rpmE (Large ribosomal subunit protein bL31) in Streptomyces coelicolor

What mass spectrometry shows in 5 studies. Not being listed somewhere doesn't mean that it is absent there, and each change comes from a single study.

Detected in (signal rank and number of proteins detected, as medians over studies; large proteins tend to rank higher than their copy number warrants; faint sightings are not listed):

cultured cells	no. 380 of 1800 (4 studies, 68 to 520)

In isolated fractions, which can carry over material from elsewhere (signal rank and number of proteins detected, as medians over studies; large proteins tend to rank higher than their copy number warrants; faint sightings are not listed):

cultured cells, 70S ribosome fraction	no. 45 of 390 (1 study)

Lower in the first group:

Streptomyces coelicolor colonies grown on SFM agar; strain 2H1A vs wild type: 1.9x (n=3)
Streptomyces coelicolor colonies grown on SFM agar; strain 2H1I vs wild type: 2.5x (n=3)
Streptomyces coelicolor colonies grown on SFM agar; strain 8H1B vs wild type: 2.6x (n=3)
Streptomyces coelicolor colonies grown on SFM agar; strain 9H1A vs wild type: 2.6x (n=3)
Streptomyces coelicolor colonies grown on SFM agar; strain 9H1B vs wild type: 2.6x (n=3)